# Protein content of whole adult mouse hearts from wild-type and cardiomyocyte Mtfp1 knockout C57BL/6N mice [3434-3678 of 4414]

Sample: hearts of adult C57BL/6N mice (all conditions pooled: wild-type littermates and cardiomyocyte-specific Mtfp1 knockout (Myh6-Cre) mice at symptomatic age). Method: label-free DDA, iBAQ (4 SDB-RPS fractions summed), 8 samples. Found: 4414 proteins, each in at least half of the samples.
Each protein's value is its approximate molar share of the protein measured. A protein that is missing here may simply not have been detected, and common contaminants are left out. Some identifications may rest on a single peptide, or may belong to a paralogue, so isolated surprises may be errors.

Sec63 (Translocation protein SEC63 homolog) [Q8VHE0]: 1 ppm; Erc1 (ELKS/Rab6-interacting/CAST family member 1) [Q99MI1]: 1 ppm; Mkrn2 (E3 ubiquitin-protein ligase makorin-2) [Q9ERV1]: 1 ppm, found in 7 of 8; Ppp1r11 (E3 ubiquitin-protein ligase PPP1R11) [Q8K1L5]: 1 ppm, found in 5 of 8; Cbr3 (Carbonyl reductase [NADPH] 3) [Q8K354]: 1 ppm; Emc9 (ER membrane protein complex subunit 9) [Q9DB76]: 1 ppm; Gpt2 (Alanine aminotransferase 2) [Q8BGT5]: 1 ppm; Rsl1d1 (Ribosomal L1 domain-containing protein 1) [Q8BVY0]: 1 ppm, found in 7 of 8; Arf2 (ADP-ribosylation factor 2) [Q8BSL7]: 1 ppm; Tmem242 (Transmembrane protein 242) [Q8VCR3]: 1 ppm, found in 7 of 8; Amotl2 (Angiomotin-like protein 2) [Q8K371]: 0.99 ppm; Gapvd1 (GTPase-activating protein and VPS9 domain-containing protein 1) [Q6PAR5]: 0.99 ppm; Parp3 (Protein mono-ADP-ribosyltransferase PARP3) [Q3ULW8]: 0.99 ppm; Cwc15 (Spliceosome-associated protein CWC15 homolog) [Q9JHS9]: 0.99 ppm, found in 4 of 8; Aplp2 (Amyloid beta precursor like protein 2) [Q06335]: 0.98 ppm; Cyp27a1 (Sterol 26-hydroxylase, mitochondrial) [Q9DBG1]: 0.98 ppm; Klc2 (Kinesin light chain 2) [O88448]: 0.98 ppm; Itgav (Integrin alpha-V) [P43406]: 0.98 ppm; Prkaa1 (5'-AMP-activated protein kinase catalytic subunit alpha-1) [Q5EG47]: 0.98 ppm; Kifbp (KIF-binding protein) [Q6ZPU9]: 0.98 ppm; Osbpl2 (Oxysterol-binding protein-related protein 2) [Q8BX94]: 0.98 ppm; Strip2 (Striatin-interacting proteins 2) [Q8C9H6]: 0.98 ppm; Ranbp10 (Ran-binding protein 10) [Q6VN19]: 0.97 ppm; Pltp (Phospholipid transfer protein) [P55065]: 0.97 ppm, found in 7 of 8; Pvr (Poliovirus receptor) [Q8K094]: 0.97 ppm, found in 6 of 8; Mtfmt (Methionyl-tRNA formyltransferase, mitochondrial) [Q9D799]: 0.97 ppm; Aldh16a1 (Aldehyde dehydrogenase family 16 member A1) [Q571I9]: 0.96 ppm.
Wdr82 (WD repeat-containing protein 82) [Q8BFQ4]: 0.96 ppm; Tmem50b (Transmembrane protein 50B) [Q9D1X9]: 0.96 ppm, found in 5 of 8; Rgs6 (Regulator of G-protein signaling 6) [Q9Z2H2]: 0.96 ppm; Psph (Phosphoserine phosphatase) [Q99LS3]: 0.96 ppm; Limd1 (LIM domain-containing protein 1) [Q9QXD8]: 0.96 ppm; Fkbp9 (Peptidyl-prolyl cis-trans isomerase FKBP9) [Q9Z247]: 0.95 ppm; Cradd (Death domain-containing protein CRADD) [O88843]: 0.95 ppm, found in 5 of 8; Stat6 (Signal transducer and transcription activator 6) [P52633]: 0.95 ppm; Trappc9 (Trafficking protein particle complex subunit 9) [Q3U0M1]: 0.95 ppm; Trappc12 (Trafficking protein particle complex subunit 12) [Q8K2L8]: 0.94 ppm; Ppcdc (Phosphopantothenoylcysteine decarboxylase) [Q8BZB2]: 0.94 ppm, found in 6 of 8; Pycr2 (Pyrroline-5-carboxylate reductase 2) [Q922Q4]: 0.94 ppm; Relch (RAB11-binding protein RELCH) [Q148V7]: 0.94 ppm; Serac1 (Protein SERAC1) [Q3U213]: 0.94 ppm; Cherp (Calcium homeostasis endoplasmic reticulum protein) [Q8CGZ0]: 0.94 ppm; Rac2 (Ras-related C3 botulinum toxin substrate 2) [Q05144]: 0.94 ppm, found in 6 of 8; Vac14 (Protein VAC14 homolog) [Q80WQ2]: 0.93 ppm; Wipi2 (WD repeat domain phosphoinositide-interacting protein 2) [Q80W47]: 0.93 ppm, found in 7 of 8; Tfeb (Transcription factor EB) [Q9R210]: 0.93 ppm, found in 7 of 8; Hexa (Beta-hexosaminidase subunit alpha) [P29416]: 0.93 ppm; Q99KU6 (Bombesin receptor-activated protein C6orf89 homolog): 0.93 ppm; Vps39 (Vam6/Vps39-like protein) [Q8R5L3]: 0.93 ppm; Eefsec (Selenocysteine-specific elongation factor) [Q9JHW4]: 0.93 ppm; Gid8 (Glucose-induced degradation protein 8 homolog) [Q9D7M1]: 0.93 ppm, found in 6 of 8; C1qtnf9 (Complement C1q and tumor necrosis factor-related protein 9) [Q4ZJN1]: 0.93 ppm; Nt5e (5'-nucleotidase) [Q61503]: 0.92 ppm; Rel (Proto-oncogene c-Rel) [P15307]: 0.92 ppm.
Akr1b8 (Aldose reductase-related protein 2) [P45377]: 0.92 ppm, found in 7 of 8; Klhl31 (Kelch-like protein 31) [Q8BWA5]: 0.92 ppm; Rcn3 (Reticulocalbin-3) [Q8BH97]: 0.92 ppm, found in 5 of 8; Cryzl2 (Quinone oxidoreductase-like protein 2) [Q3UNZ8]: 0.92 ppm; Hnrnpr (Heterogeneous nuclear ribonucleoprotein Q) [Q8VHM5]: 0.91 ppm; Ccdc93 (Coiled-coil domain-containing protein 93) [Q7TQK5]: 0.91 ppm; Nup155 (Nuclear pore complex protein Nup155) [Q99P88]: 0.91 ppm; Atp8a1 (Phospholipid-transporting ATPase IA) [P70704]: 0.91 ppm; Ube4a (Ubiquitin conjugation factor E4 A) [E9Q735]: 0.9 ppm; Polr2h (DNA-directed RNA polymerases I, II, and III subunit RPABC3) [Q923G2]: 0.9 ppm; Sike1 (Suppressor of IKBKE 1) [Q9CPR7]: 0.9 ppm; Mtor (Serine/threonine-protein kinase mTOR) [Q9JLN9]: 0.9 ppm; Rpusd4 (Pseudouridylate synthase RPUSD4, mitochondrial) [Q9CWX4]: 0.9 ppm; Ca3 (Carbonic anhydrase 3) [P16015]: 0.9 ppm, found in 7 of 8; Loxhd1 (Lipoxygenase homology domains 1) [F6XPZ0]: 0.9 ppm; Col6a1 (Collagen alpha-1(VI) chain) [Q04857]: 0.9 ppm; Smarcc2 (SWI/SNF complex subunit SMARCC2) [Q6PDG5]: 0.89 ppm; Tom1l1 (TOM1-like protein 1) [Q923U0]: 0.89 ppm; Ap4s1 (AP-4 complex subunit sigma-1) [Q9WVL1]: 0.89 ppm; Trim47 (E3 ubiquitin-protein ligase TRIM47) [Q8C0E3]: 0.89 ppm, found in 7 of 8; Ergic3 (Endoplasmic reticulum-Golgi intermediate compartment protein 3) [Q9CQE7]: 0.89 ppm; Rabep1 (Rab GTPase-binding effector protein 1) [O35551]: 0.89 ppm; Mms19 (MMS19 nucleotide excision repair protein homolog) [Q9D071]: 0.88 ppm; Ecm1 (Extracellular matrix protein 1) [F8WI14]: 0.88 ppm; Rp2 (Protein XRP2) [Q9EPK2]: 0.88 ppm; Ngp (Neutrophilic granule protein) [O08692]: 0.87 ppm, found in 6 of 8; Tmem161b (Transmembrane protein 161B) [Q8C2L6]: 0.87 ppm, found in 4 of 8.
Mbnl2 (Muscleblind-like protein 2) [Q8C181]: 0.87 ppm; Smc1a (Structural maintenance of chromosomes protein 1A) [Q9CU62]: 0.87 ppm; Snrpa1 (U2 small nuclear ribonucleoprotein A') [P57784]: 0.87 ppm, found in 7 of 8; Tmem201 (Transmembrane protein 201) [A2A8U2]: 0.87 ppm; Actr3b (Actin-related protein 3B) [Q641P0]: 0.87 ppm, found in 7 of 8; Ankzf1 (tRNA endonuclease ANKZF1) [Q80UU1]: 0.87 ppm; Ifi47 (GTP-binding protein) [Q61635]: 0.87 ppm; Osbpl11 (Oxysterol-binding protein-related protein 11) [Q8CI95]: 0.85 ppm; Postn (Periostin) [Q62009]: 0.85 ppm; Ddx21 (Nucleolar RNA helicase 2) [Q9JIK5]: 0.85 ppm; Ighv5-15 (Ig heavy chain V region 5-84) [P18525]: 0.85 ppm, found in 5 of 8; Golga5 (Golgin subfamily A member 5) [Q9QYE6]: 0.85 ppm; Nsun2 (RNA cytosine C(5)-methyltransferase NSUN2) [Q1HFZ0]: 0.85 ppm; Atg13 (Autophagy-related protein 13) [Q91YI1]: 0.84 ppm; B4gat1 (Beta-1,4-glucuronyltransferase 1) [Q8BWP8]: 0.84 ppm; Cfp (Properdin) [P11680]: 0.84 ppm; Ablim1 (Actin-binding LIM protein 1) [Q8K4G5]: 0.84 ppm; Mthfsl (5-formyltetrahydrofolate cyclo-ligase) [L7N466]: 0.84 ppm, found in 7 of 8; Aox1 (Aldehyde oxidase 1) [O54754]: 0.84 ppm; Sfr1 (Swi5-dependent recombination DNA repair protein 1 homolog) [Q8BP27]: 0.84 ppm; Gtpbp3 (5-taurinomethyluridine-[tRNA] synthase subunit GTPB3, mitochondrial) [Q923K4]: 0.84 ppm, found in 6 of 8; Cdc42ep1 (Cdc42 effector protein 1) [Q91W92]: 0.84 ppm; Ralgapb (Ral GTPase-activating protein subunit beta) [Q8BQZ4]: 0.83 ppm; Rnf11 (RING finger protein 11) [Q9QYK7]: 0.83 ppm; Htatsf1 (17S U2 SnRNP complex component HTATSF1) [Q8BGC0]: 0.83 ppm; Abhd6 (Monoacylglycerol lipase ABHD6) [Q8R2Y0]: 0.82 ppm, found in 7 of 8; Dennd10 (DENN domain-containing protein 10) [Q9D8N2]: 0.82 ppm.
P4ha2 (Prolyl 4-hydroxylase subunit alpha-2) [Q60716]: 0.82 ppm; Gab1 (GRB2-associated-binding protein 1) [Q9QYY0]: 0.82 ppm; Coro6 (Coronin-6) [Q920M5]: 0.82 ppm, found in 7 of 8; Slc4a3 (Anion exchange protein 3) [P16283]: 0.82 ppm; Cert1 (Ceramide transfer protein) [Q9EQG9]: 0.82 ppm; Rpain (RPA-interacting protein) [Q9CWY9]: 0.81 ppm, found in 5 of 8; Myd88 (Myeloid differentiation primary response protein MyD88) [P22366]: 0.81 ppm; Rab3gap2 (Rab3 GTPase-activating protein non-catalytic subunit) [Q8BMG7]: 0.81 ppm; Mndal (Myeloid cell nuclear differentiation antigen-like protein) [D0QMC3]: 0.81 ppm; Pofut1 (GDP-fucose protein O-fucosyltransferase 1) [Q91ZW2]: 0.81 ppm, found in 6 of 8; Jph1 (Junctophilin-1) [Q9ET80]: 0.8 ppm; Rcc2 (Protein RCC2) [Q8BK67]: 0.8 ppm; Micu1 (Calcium uptake protein 1, mitochondrial) [Q8VCX5]: 0.79 ppm; Stx5 (Syntaxin-5) [Q8K1E0]: 0.79 ppm, found in 7 of 8; Ankrd13a/Ankrd13d (Ankyrin repeat domain-containing protein 13A) [Q80UP5]: 0.79 ppm; Bag5 (BAG family molecular chaperone regulator 5) [Q8CI32]: 0.79 ppm; Mknk1 (MAP kinase-interacting serine/threonine-protein kinase 1) [O08605]: 0.79 ppm, found in 7 of 8; Acbd5 (Acyl-CoA-binding domain-containing protein 5) [Q5XG73]: 0.78 ppm; Snu13 (NHP2-like protein 1) [Q9D0T1]: 0.78 ppm, found in 7 of 8; Sppl2a (Signal peptide peptidase-like 2A) [Q9JJF9]: 0.78 ppm; Exoc4 (Exocyst complex component 4) [O35382]: 0.78 ppm; Gbp7 (Guanylate-binding protein 7) [Q91Z40]: 0.78 ppm; Cd163 (Scavenger receptor cysteine-rich type 1 protein M130) [Q2VLH6]: 0.78 ppm; Trak2 (Trafficking protein, kinesin binding 2) [G3UYW9]: 0.77 ppm, found in 6 of 8; Cyth1 (Cytohesin-1) [Q9QX11]: 0.77 ppm; Uprt (Uracil phosphoribosyltransferase homolog) [B1AVZ0]: 0.77 ppm, found in 7 of 8; Phkg1 (Phosphorylase b kinase gamma catalytic chain, skeletal muscle/heart isoform) [P07934]: 0.77 ppm.
Ythdf1 (YTH domain-containing family protein 1) [P59326]: 0.77 ppm; Calcrl (Calcitonin gene-related peptide type 1 receptor) [Q9R1W5]: 0.76 ppm, found in 7 of 8; Cdkn2aip (CDKN2A-interacting protein) [Q8BI72]: 0.76 ppm; Grb10 (Growth factor receptor-bound protein 10) [Q60760]: 0.76 ppm; Rnmt (mRNA cap guanine-N(7) methyltransferase) [Q9D0L8]: 0.76 ppm, found in 5 of 8; Ddc (Aromatic-L-amino-acid decarboxylase) [O88533]: 0.76 ppm; Oxr1 (Oxidation resistance protein 1) [Q4KMM3]: 0.76 ppm; Prpf3 (U4/U6 small nuclear ribonucleoprotein Prp3) [Q922U1]: 0.76 ppm, found in 7 of 8; Tcn2 (Transcobalamin-2) [O88968]: 0.76 ppm; Ighv1-76 (Immunoglobulin heavy variable 1-76) [A0A0B4J1N0]: 0.76 ppm, found in 4 of 8; Srpk1 (SRSF protein kinase 1) [O70551]: 0.76 ppm; Grk6/Grk5 (G protein-coupled receptor kinase 6) [O70293]: 0.76 ppm, found in 6 of 8; Trim23 (E3 ubiquitin-protein ligase TRIM23) [Q8BGX0]: 0.75 ppm; Gpx7 (Glutathione peroxidase 7) [Q99LJ6]: 0.75 ppm, found in 6 of 8; Septin5 (Septin-5) [Q9Z2Q6]: 0.75 ppm; Sec24d (SEC24 homolog D, COPII coat complex component) [Q6NXL1]: 0.75 ppm; Epdr1 (Mammalian ependymin-related protein 1) [Q99M71]: 0.75 ppm, found in 7 of 8; Gstm4 (Glutathione S-transferase Mu 4) [Q8R5I6]: 0.75 ppm, found in 7 of 8; Scfd2 (Sec1 family domain-containing protein 2) [Q8BTY8]: 0.75 ppm; Epn2 (Epsin-2) [Q8CHU3]: 0.75 ppm; Btnl9 (Butyrophilin-like protein 9) [Q8BJE2]: 0.75 ppm; Plcb4 (Phosphoinositide phospholipase C) [Q91UZ1]: 0.75 ppm; Slc25a19 (Mitochondrial thiamine pyrophosphate carrier) [Q9DAM5]: 0.75 ppm; Arhgap31 (Rho GTPase-activating protein 31) [A6X8Z5]: 0.75 ppm; Dip2b (Disco-interacting protein 2 homolog B) [Q3UH60]: 0.75 ppm; Rangap1 (Ran GTPase-activating protein 1) [P46061]: 0.75 ppm; Cpe (Carboxypeptidase E) [Q00493]: 0.74 ppm, found in 7 of 8.
Fsd1l (FSD1-like protein) [Q8BYN5]: 0.74 ppm; Elovl1 (Very long chain fatty acid elongase 1) [Q9JLJ5]: 0.73 ppm; Mthfd2l (Bifunctional methylenetetrahydrofolate dehydrogenase/cyclohydrolase 2, mitochondrial) [D3YZG8]: 0.73 ppm; Mtif3 (Translation initiation factor IF-3, mitochondrial) [Q9CZD5]: 0.73 ppm, found in 7 of 8; Mark2 (Serine/threonine-protein kinase MARK2) [Q05512]: 0.73 ppm; Dennd4c (DENN domain-containing protein 4C) [A6H8H2]: 0.73 ppm; Npc1 (NPC intracellular cholesterol transporter 1) [O35604]: 0.72 ppm, found in 7 of 8; Insr (Insulin receptor) [P15208]: 0.72 ppm; Vipas39 (Spermatogenesis-defective protein 39 homolog) [Q8BGQ1]: 0.72 ppm; Samd4a (Protein Smaug homolog 1) [Q8CBY1]: 0.72 ppm; Ccdc6 (Coiled-coil domain-containing protein 6) [D3YZP9]: 0.72 ppm, found in 7 of 8; Rab9a (Ras-related protein Rab-9A) [Q9R0M6]: 0.72 ppm, found in 6 of 8; Vps4b (Vacuolar protein sorting-associated protein 4B) [P46467]: 0.72 ppm, found in 7 of 8; Tnpo2 (Transportin-2) [Q99LG2]: 0.72 ppm; Pi4k2a (Phosphatidylinositol 4-kinase type 2-alpha) [Q2TBE6]: 0.72 ppm; Lsp1 (Lymphocyte-specific protein 1) [P19973]: 0.71 ppm, found in 5 of 8; Tdrd3 (Tudor domain-containing protein 3) [Q91W18]: 0.71 ppm, found in 7 of 8; Atp23 (Mitochondrial inner membrane protease ATP23 homolog) [Q9CWQ3]: 0.71 ppm; Ndc1 (Nucleoporin NDC1) [Q8VCB1]: 0.7 ppm; Nup62 (Nuclear pore glycoprotein p62) [Q63850]: 0.7 ppm, found in 5 of 8; Tmod1 (Tropomodulin-1) [P49813]: 0.7 ppm; Cd2ap (CD2-associated protein) [Q9JLQ0]: 0.7 ppm; Tubb1 (Tubulin beta-1 chain) [A2AQ07]: 0.7 ppm; Sf3a1 (Splicing factor 3A subunit 1) [Q8K4Z5]: 0.7 ppm; Mettl15 (12S rRNA N(4)-cytidine methyltransferase METTL15) [Q9DCL4]: 0.69 ppm; Diaph1 (Protein diaphanous homolog 1) [O08808]: 0.69 ppm; Pygl (Glycogen phosphorylase, liver form) [Q9ET01]: 0.69 ppm.
Arln (Sarcoplasmic/endoplasmic reticulum calcium ATPase regulator ARLN) [Q99M08]: 0.69 ppm, found in 4 of 8; Vps35l (VPS35 endosomal protein-sorting factor-like) [Q8BWQ6]: 0.68 ppm; Gm12185 (Predicted gene 12185) [Q5NCB2]: 0.68 ppm; Entpd5 (Ectonucleoside triphosphate diphosphohydrolase 5) [Q9WUZ9]: 0.68 ppm; Anks1a (Ankyrin repeat and SAM domain-containing protein 1A) [P59672]: 0.68 ppm; Emcn (Endomucin) [Q9R0H2]: 0.68 ppm, found in 7 of 8; Ugdh (UDP-glucose 6-dehydrogenase) [O70475]: 0.67 ppm; Tubb4a (Tubulin beta-4A chain) [Q9D6F9]: 0.67 ppm, found in 7 of 8; Xpo5 (Exportin-5) [Q924C1]: 0.67 ppm; Cpeb3/Cpeb2 (Cytoplasmic polyadenylation element-binding protein 3) [Q7TN99]: 0.67 ppm; Abhd18 (Protein ABHD18) [Q8C1A9]: 0.67 ppm; Bax (Apoptosis regulator BAX) [Q07813]: 0.67 ppm, found in 5 of 8; Btd (Biotinidase) [Q8CIF4]: 0.67 ppm; Taok1 (Serine/threonine-protein kinase TAO1) [Q5F2E8]: 0.66 ppm; Nup54 (Nuclear pore complex protein Nup54) [Q8BTS4]: 0.66 ppm; Top1 (DNA topoisomerase 1) [Q04750]: 0.66 ppm; Krt8 (Keratin, type II cytoskeletal 8) [P11679]: 0.66 ppm; Gucy1a1 (Guanylate cyclase soluble subunit alpha-1) [Q9ERL9]: 0.66 ppm; Metap1d (Methionine aminopeptidase 1D, mitochondrial) [Q9CPW9]: 0.66 ppm, found in 7 of 8; Abi1 (Abl interactor 1) [Q8CBW3]: 0.66 ppm, found in 7 of 8; Larp1 (La-related protein 1) [Q6ZQ58]: 0.66 ppm; Use1 (Vesicle transport protein USE1) [Q9CQ56]: 0.65 ppm, found in 7 of 8; Crot (Peroxisomal carnitine O-octanoyltransferase) [Q9DC50]: 0.65 ppm, found in 6 of 8; Araf (Serine/threonine-protein kinase A-Raf) [P04627]: 0.65 ppm, found in 7 of 8; Ankfy1 (Rabankyrin-5) [Q810B6]: 0.65 ppm; Cad (Multifunctional protein CAD) [B2RQC6]: 0.65 ppm; Cirbp (Cold-inducible RNA-binding protein) [P60824]: 0.65 ppm, found in 7 of 8.
Septin10 (Septin-10) [Q8C650]: 0.65 ppm; Ca8 (Carbonic anhydrase-related protein) [P28651]: 0.65 ppm, found in 7 of 8; Hmgn1 (Non-histone chromosomal protein HMG-14) [P18608]: 0.65 ppm, found in 5 of 8; Ilkap (Integrin-linked kinase-associated serine/threonine phosphatase 2C) [Q8R0F6]: 0.64 ppm; Nubp1 (Cytosolic Fe-S cluster assembly factor NUBP1) [Q9R060]: 0.64 ppm, found in 5 of 8; Pklr (Pyruvate kinase PKLR) [P53657]: 0.64 ppm; Ubac2 (Ubiquitin-associated domain-containing protein 2) [Q8R1K1]: 0.64 ppm, found in 6 of 8; Plekhf1 (Pleckstrin homology domain-containing family F member 1) [Q3TB82]: 0.64 ppm, found in 6 of 8; Nrbp2 (Nuclear receptor-binding protein 2) [Q91V36]: 0.64 ppm, found in 7 of 8; Pglyrp2 (N-acetylmuramoyl-L-alanine amidase) [Q8VCS0]: 0.64 ppm; Rnf214 (RING finger protein 214) [Q8BFU3]: 0.64 ppm; Stam2 (Signal transducing adapter molecule 2) [O88811]: 0.64 ppm, found in 6 of 8; Rabep2 (Rab GTPase-binding effector protein 2) [Q91WG2]: 0.64 ppm; Vps51 (Vacuolar protein sorting-associated protein 51 homolog) [Q3UVL4]: 0.64 ppm, found in 7 of 8; Ankrd28 (Serine/threonine-protein phosphatase 6 regulatory ankyrin repeat subunit A) [Q505D1]: 0.64 ppm; Dgke (Diacylglycerol kinase epsilon) [Q9R1C6]: 0.64 ppm; Sf3a3 (Splicing factor 3A subunit 3) [Q9D554]: 0.63 ppm, found in 7 of 8; Mkln1 (Muskelin) [O89050]: 0.63 ppm, found in 7 of 8; Bsdc1 (BSD domain-containing protein 1) [Q80Y55]: 0.63 ppm; Rps6ka5 (Ribosomal protein S6 kinase alpha-5) [Q8C050]: 0.62 ppm; Miga2 (Mitoguardin 2) [Q8BK03]: 0.62 ppm; Lrba (Lipopolysaccharide-responsive and beige-like anchor protein) [Q9ESE1]: 0.62 ppm; Epb41l3 (Band 4.1-like protein 3) [Q9WV92]: 0.62 ppm; Chd4 (Chromodomain-helicase-DNA-binding protein 4) [Q6PDQ2]: 0.62 ppm; Tgtp1/Tgtp2 (T-cell-specific guanine nucleotide triphosphate-binding protein 1) [Q62293]: 0.62 ppm; Dlgap4 (Disks large-associated protein 4) [B1AZP2]: 0.62 ppm, found in 7 of 8; Serpina3m (Serine protease inhibitor A3M) [Q03734]: 0.61 ppm, found in 7 of 8.
Ppp2r5b (Serine/threonine-protein phosphatase 2A 56 kDa regulatory subunit beta isoform) [Q6PD28]: 0.61 ppm; Dnajb5 (DnaJ homolog subfamily B member 5) [O89114]: 0.61 ppm, found in 7 of 8.